## PI 19:0_20:4

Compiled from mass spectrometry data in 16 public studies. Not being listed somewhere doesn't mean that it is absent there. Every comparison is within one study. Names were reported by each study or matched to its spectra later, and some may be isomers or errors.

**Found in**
* liver (Mus musculus)	4 studies
* left ventricle (Homo sapiens)	2 studies
* basal ganglia (Mus musculus)	2 studies
* cerebellum (Mus musculus)	2 studies
* cerebral cortex (Mus musculus)	2 studies
* hippocampus (Mus musculus)	2 studies
* hypothalamus (Mus musculus)	2 studies
* medulla (Mus musculus)	2 studies
* midbrain (Mus musculus)	2 studies
* olfactory bulb (Mus musculus)	2 studies
* pons (Mus musculus)	2 studies
* thalamus (Mus musculus)	2 studies
* skeletal muscle (Danio rerio)	1 study
* A549 cells (Homo sapiens)	1 study
* A549 cells (Homo sapiens with Rickettsia parkeri)	1 study
* MIA PaCa-2 cells (Homo sapiens)	1 study
* RCC4 cells (Homo sapiens)	1 study
* heart (Mus musculus)	1 study
* adrenal gland (Mus musculus)	1 study
* brown adipose tissue (Mus musculus)	1 study
* kidney (Mus musculus)	1 study
* skeletal muscle (Mus musculus)	1 study
* small intestine (Mus musculus)	1 study
* blood plasma (Mus musculus)	1 study
* liver tumor (Mus musculus)	1 study
* bone marrow-derived macrophages (Mus musculus)	1 study

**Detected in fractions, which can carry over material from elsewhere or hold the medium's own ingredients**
* heart, mitochondria (Mus musculus)	1 study

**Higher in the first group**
* hearts of adult male C57BL/6J mice | cardiomyocyte-specific Pla2g6 knockout vs wild type, both after transverse aortic constriction | 1.6x (n=5)

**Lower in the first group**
* hearts of adult male C57BL/6J mice | transverse aortic constriction vs sham, in Pla2g6 wild-type mice | 1.5x (n=4)
* kidney of 8-10 week old male C57BL/6J mice | Fads2 knockout vs wild type | 1.7x (n=3)
* liver of 8-10 week old male C57BL/6J mice | Fads2 knockout vs wild type | 1.8x (n=3)

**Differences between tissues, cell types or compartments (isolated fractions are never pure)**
* brain regions of 92-week-old wild-type C57BL/6N mice | olfactory bulb vs cerebral cortex | 1.8x higher (n=15)